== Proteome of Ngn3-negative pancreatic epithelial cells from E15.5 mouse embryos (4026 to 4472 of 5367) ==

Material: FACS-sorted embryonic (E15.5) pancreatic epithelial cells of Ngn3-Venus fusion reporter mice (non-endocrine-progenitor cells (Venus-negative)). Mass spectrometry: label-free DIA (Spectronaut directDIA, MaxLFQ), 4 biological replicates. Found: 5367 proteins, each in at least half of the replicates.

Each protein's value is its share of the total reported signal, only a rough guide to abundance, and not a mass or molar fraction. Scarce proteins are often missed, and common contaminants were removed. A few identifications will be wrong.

Nek7: 12 ppm; Fam168a: 12 ppm; Rangrf: 12 ppm; Snx18: 12 ppm; Cfap418: 12 ppm; Cog4: 12 ppm; Serpini1: 12 ppm; Mpp7: 12 ppm; Tmem9: 12 ppm; Shroom2: 12 ppm; Nsmce3: 12 ppm; Ecd: 12 ppm; Wdr6: 12 ppm; Scgn: 12 ppm; Dhx36: 12 ppm; Timm21: 12 ppm.
Ccdc8: 12 ppm; Pi4ka: 12 ppm; Cep41: 12 ppm; Glul: 12 ppm; Exoc2: 12 ppm; Bud23: 12 ppm; Pard3: 12 ppm; Gstt3: 12 ppm; Gins2: 12 ppm; Zfp869: 12 ppm; Tada1: 12 ppm; Incenp: 12 ppm; Tbc1d10a: 12 ppm; Reg1: 12 ppm; Bptf: 12 ppm; Pdcd2: 12 ppm.
Crebbp: 12 ppm; Tom1l1: 12 ppm; Acad11: 12 ppm; Pkp3: 12 ppm; Msrb2: 12 ppm; Gabpb2: 12 ppm; Brd9: 12 ppm; Epn3: 12 ppm; Znf865: 12 ppm; Rabep1: 12 ppm; Med22: 12 ppm; Zbtb7a: 12 ppm; Fhip2a: 12 ppm; Psme4: 12 ppm; Rmdn1: 12 ppm; Aamp: 12 ppm.
Hoxa5: 12 ppm; Ubac2: 12 ppm; Ddx24: 12 ppm; Men1: 12 ppm; Mios: 12 ppm; Ccna2: 12 ppm; Dhodh: 12 ppm; Tapt1: 12 ppm; Kiaa2013: 12 ppm; Cdk12: 12 ppm; Zng1: 12 ppm; Nup188: 12 ppm; Aak1: 12 ppm; Plxna2: 12 ppm; Trappc1: 12 ppm; Acot8: 12 ppm.
Agap3: 12 ppm; Abhd6: 12 ppm; Msl1: 12 ppm; Camlg: 12 ppm; Gabpb1: 12 ppm; Snupn: 12 ppm; Lrrfip1: 12 ppm; Prp4k: 12 ppm; Fam234b: 12 ppm; Cog2: 12 ppm; Ppil4: 12 ppm; Col14a1: 12 ppm; Washc2: 12 ppm; Prmt7: 12 ppm; Hemk2: 12 ppm; Smyd2: 12 ppm.
Eif4e2: 12 ppm; Mvp: 12 ppm; Wdr89: 12 ppm; Slc25a51: 12 ppm; Itpr1: 12 ppm; Anapc7: 12 ppm; Tex10: 12 ppm; Pan2: 12 ppm; Mrpl55: 12 ppm; Rbfox2: 12 ppm; Smpdl3b: 12 ppm; Chm: 12 ppm; Ctu2: 12 ppm; Slc39a10: 12 ppm; Fam76a: 12 ppm; Oxsm: 12 ppm.
Lias: 12 ppm; Nelfcd: 12 ppm; Tm9sf1: 12 ppm; Tmem87a: 12 ppm; Gnptab: 12 ppm; Atl2: 12 ppm; Ppp1r1b: 12 ppm; Pkp4: 12 ppm; Aplf: 12 ppm; Supv3l1: 12 ppm; Setd2: 12 ppm; Rpp40: 12 ppm; Hdac4: 12 ppm; Papss2: 12 ppm; Srek1: 12 ppm; Aga: 12 ppm.
Mtnd5: 11 ppm; Ephx2: 11 ppm; Spg21: 11 ppm; Serhl: 11 ppm; Tor1aip2: 11 ppm; Armh3: 11 ppm; Bud13: 11 ppm; Kdsr: 11 ppm; Snx7: 11 ppm; Med23: 11 ppm; Dctn6: 11 ppm; Eif2s3y: 11 ppm; Hdac6: 11 ppm; Sde2: 11 ppm; Hebp1: 11 ppm; Myl1: 11 ppm.
Hbs1l: 11 ppm; Nfxl1: 11 ppm; Hspa2: 11 ppm; Polr3f: 11 ppm; Slc33a1: 11 ppm; Prpf38b: 11 ppm; Homer2: 11 ppm; Ror2: 11 ppm; Ilvbl: 11 ppm; Ensa: 11 ppm; Tut7: 11 ppm; Eif4enif1: 11 ppm; Cox20: 11 ppm; Sdhc: 11 ppm; Cpped1: 11 ppm; Heatr5b: 11 ppm.
Eif1ad: 11 ppm; Hook2: 11 ppm; Gucy1a1: 11 ppm; Arhgap5: 11 ppm; Peg10: 11 ppm; Slc1a4: 11 ppm; Sltm: 11 ppm; Zfp930: 11 ppm; Mrm3: 11 ppm; Aars2: 11 ppm; Trrap: 11 ppm; Tex264: 11 ppm; Scrn3: 11 ppm; Rraga: 11 ppm; Adissp: 11 ppm; Rpap1: 11 ppm.
Vps26b: 11 ppm; RtcA: 11 ppm; Tmtc3: 11 ppm; Patj: 11 ppm; Tmem223: 11 ppm; Bod1: 11 ppm; Ctu1: 11 ppm; Bloc1s1: 11 ppm; Smarca2: 11 ppm; Kif2c: 11 ppm; Slc27a4: 11 ppm; St3gal6: 11 ppm; Cradd: 11 ppm; Map1a: 11 ppm; Bcl2l14: 11 ppm; Ankrd44: 11 ppm.
Senp1: 11 ppm; Cox17: 11 ppm; Pet117: 11 ppm; Ngdn: 11 ppm; Cadm4: 11 ppm; Psmg3: 11 ppm; Gstk1: 11 ppm; Dclk1: 11 ppm; Sgpl1: 11 ppm; Scaf8: 11 ppm; Ube3b: 11 ppm; Ghrl: 11 ppm; Gripap1: 11 ppm; Smap2: 11 ppm; Ring1: 11 ppm; Armt1: 11 ppm.
Bcl9: 11 ppm; Ociad2: 11 ppm; Naa40: 11 ppm; B3galt6: 11 ppm; Aff4: 11 ppm; Trappc8: 11 ppm; Myl11: 11 ppm; Psmb10: 11 ppm; Myo5b: 11 ppm; Cd9: 11 ppm; Ap3s2: 11 ppm; AW551984: 11 ppm; Tfap4: 11 ppm; Ncapg2: 11 ppm; Rheb: 11 ppm; Mpped2: 11 ppm.
Padi2: 11 ppm; Mff: 10 ppm; Siae: 10 ppm; Mlst8: 10 ppm; Dnajb4: 10 ppm; Ripk1: 10 ppm; Clasp1: 10 ppm; Tcaf1: 10 ppm; Med30: 10 ppm; Gdpgp1: 10 ppm; Ccnt1: 10 ppm; Vrk2: 10 ppm; Washc4: 10 ppm; Tbc1d5: 10 ppm; Cxxc5: 10 ppm; Fam114a1: 10 ppm.
Egln1: 10 ppm; Fbxl15: 10 ppm; Hscb: 10 ppm; Ppp2r5a: 10 ppm; Itfg1: 10 ppm; Usf1: 10 ppm; Bcar1: 10 ppm; Atpaf2: 10 ppm; Gnao1: 10 ppm; Wdr45b: 10 ppm; Cnot11: 10 ppm; Ubr1: 10 ppm; Mrpl30: 10 ppm; Mier1: 10 ppm; RO60: 10 ppm; Nfia: 10 ppm.
Kifbp: 10 ppm; Vac14: 10 ppm; Tab2: 10 ppm; Prkcb: 10 ppm; Flot1: 10 ppm; Ubr2: 10 ppm; Ptar1: 10 ppm; Mrc2: 10 ppm; Trappc11: 10 ppm; Wars2: 10 ppm; Washc5: 10 ppm; Saraf: 10 ppm; Col4a1: 10 ppm; Ell: 10 ppm; Anln: 10 ppm; Alg9: 10 ppm.
Amd2/Amd1: 10 ppm; Galt: 9.9 ppm; Kptn: 9.9 ppm; Ndufaf1: 9.9 ppm; Nt5dc1: 9.9 ppm; IntS13: 9.9 ppm; Apoe: 9.9 ppm; Cbx2: 9.9 ppm; Rbm27: 9.9 ppm; Man1a2: 9.9 ppm; Rc3h1: 9.9 ppm; Bcl7a: 9.9 ppm; Foxp1: 9.9 ppm; Psen1/Psen2: 9.9 ppm; Nemf: 9.8 ppm; Limd2: 9.8 ppm.
P3h4: 9.8 ppm; Pacsin3: 9.8 ppm; Extl3: 9.8 ppm; Fgd4: 9.8 ppm; Sirt1: 9.8 ppm; Sntb2: 9.8 ppm; Tbc1d23: 9.8 ppm; Ptpn6: 9.7 ppm; Tnfaip8: 9.7 ppm; Plcg1: 9.7 ppm; Ankrd28: 9.7 ppm; Pcsk1: 9.7 ppm; Nthl1: 9.7 ppm; Trp53i11: 9.7 ppm; Eif2d: 9.7 ppm; Bicc1: 9.7 ppm.
Fiz1: 9.7 ppm; Pik3c2a: 9.7 ppm; Foxk2: 9.7 ppm; Ptgfrn: 9.7 ppm; Hlcs: 9.6 ppm; Sardh: 9.6 ppm; Tsc2: 9.6 ppm; Dipk2a: 9.6 ppm; B9d2: 9.6 ppm; Slc12a7: 9.6 ppm; Chid1: 9.6 ppm; Armc1: 9.6 ppm; Med15: 9.6 ppm; Banp: 9.6 ppm; Exoc7: 9.6 ppm; Pten: 9.6 ppm.
Tinag: 9.5 ppm; Fam3a: 9.5 ppm; Ints14: 9.5 ppm; Ca9: 9.5 ppm; Rmdn3: 9.5 ppm; Abcb10: 9.5 ppm; Srpk2: 9.5 ppm; Gpr107: 9.5 ppm; Dcp2: 9.5 ppm; DSCC1: 9.5 ppm; Cdk8: 9.5 ppm; Tinf2: 9.5 ppm; Gxylt1: 9.5 ppm; Rabl6: 9.4 ppm; Erc1: 9.4 ppm; Utp18: 9.4 ppm.
Polr2m: 9.4 ppm; Golt1b: 9.4 ppm; Tbcel: 9.4 ppm; Lpcat1: 9.4 ppm; Vhl: 9.3 ppm; Chtf18: 9.3 ppm; Nars2: 9.3 ppm; Itga3: 9.3 ppm; Ehd2: 9.3 ppm; Morc2a: 9.3 ppm; Kdm3a: 9.3 ppm; Myh4: 9.3 ppm; Upp1: 9.3 ppm; Fblim1: 9.3 ppm; Hectd4: 9.3 ppm; Ift74: 9.3 ppm.
Ahctf1: 9.3 ppm; Inf2: 9.3 ppm; Chek1: 9.3 ppm; Rbms2: 9.3 ppm; Dock11: 9.3 ppm; Trim56: 9.3 ppm; Furin: 9.2 ppm; Pdlim4: 9.2 ppm; Kctd5: 9.2 ppm; Slc12a4: 9.2 ppm; Nck2: 9.2 ppm; Hmces: 9.2 ppm; Kif3a: 9.2 ppm; Serpinf2: 9.2 ppm; Selenom: 9.2 ppm; Mrpl27: 9.2 ppm.
Dnajb2: 9.1 ppm; Gda: 9.1 ppm; Nat9: 9.1 ppm; Wnk1: 9.1 ppm; Ppp1r13l: 9.1 ppm; Akap9: 9.1 ppm; Mdc1: 9.1 ppm; Zfp91: 9.1 ppm; Arhgef12: 9.1 ppm; Casc3: 9.1 ppm; Rbbp6: 9.1 ppm; Pak1: 9.1 ppm; Ercc2: 9.1 ppm; Med19: 9.1 ppm; Tmem164: 9.1 ppm; Ltn1: 9.1 ppm.
Nol8: 9.1 ppm; Mboat7: 9.1 ppm; Pomgnt2: 9.1 ppm; Znf280c: 9 ppm; Mtf2: 9 ppm; Myo1c: 9 ppm; Hip1: 9 ppm; Fbxo30: 9 ppm; Fhit: 9 ppm; Stat5b: 9 ppm; Lsr: 9 ppm; Rab35: 9 ppm; Exoc3: 9 ppm; Lrrc8a: 9 ppm; Fkbp15: 9 ppm; 2900026A02Rik: 8.9 ppm.
Nfyc: 8.9 ppm; Rfx1: 8.9 ppm; Acbd5: 8.9 ppm; Tars3: 8.9 ppm; Brat1: 8.9 ppm; Mfge8: 8.9 ppm; Rab24: 8.9 ppm; Naa16: 8.9 ppm; Stard5: 8.9 ppm; Mrps25: 8.9 ppm; Syvn1: 8.9 ppm; Pgs1: 8.9 ppm; Bcap29: 8.8 ppm; Ddx52: 8.8 ppm; Hdhd3: 8.8 ppm; Xpnpep3: 8.8 ppm.
Hspg2: 8.8 ppm; Gm50478: 8.8 ppm; Sdcbp: 8.8 ppm; Casp9: 8.8 ppm; Atp7a: 8.8 ppm; Uggt2: 8.8 ppm; Atg5: 8.8 ppm; Ssh3: 8.8 ppm; Rnf31: 8.8 ppm; Ablim1: 8.7 ppm; Strip1: 8.7 ppm; Lama5: 8.7 ppm; Triobp: 8.7 ppm; Tmem87b: 8.7 ppm; Znf771: 8.7 ppm; Ubtd2: 8.7 ppm.
Fermt2: 8.7 ppm; Wdr37: 8.7 ppm; Unk: 8.7 ppm; Tbc1d8b: 8.7 ppm; Agap1: 8.7 ppm; Haus1: 8.7 ppm; Sdf4: 8.7 ppm; Ddx49: 8.7 ppm; Ttc28: 8.7 ppm; Inppl1: 8.7 ppm; Ahdc1: 8.6 ppm; Flrt2: 8.6 ppm; Patz1: 8.6 ppm; Fnbp1l: 8.6 ppm; Cgnl1: 8.6 ppm; Tcf25: 8.6 ppm.
Sh2b1: 8.6 ppm; Snx33: 8.6 ppm; Ankh: 8.6 ppm; Mapre2: 8.6 ppm; Rchy1: 8.6 ppm; Slc39a7: 8.6 ppm; Atp2a3: 8.5 ppm; Slc27a1: 8.5 ppm; Arhgef5: 8.5 ppm; Osbpl11: 8.5 ppm; Pter: 8.5 ppm; Riok2: 8.5 ppm; Me1: 8.5 ppm; Yipf3: 8.5 ppm; Ldah: 8.5 ppm.